## Gallus gallus Complement factor I (CFI) [A0A8V0XKE8]

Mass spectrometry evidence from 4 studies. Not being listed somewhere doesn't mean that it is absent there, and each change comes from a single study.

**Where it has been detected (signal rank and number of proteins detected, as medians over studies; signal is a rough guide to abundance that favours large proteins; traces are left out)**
* blood plasma: rank 120 of 410 (2 studies, 84 to 160)
* liver: rank 3000 of 5300 (1 study)

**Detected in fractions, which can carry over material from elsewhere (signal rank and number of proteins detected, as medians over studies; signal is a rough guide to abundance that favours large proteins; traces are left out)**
* egg yolk, extracellular vesicles: rank 130 of 490 (1 study)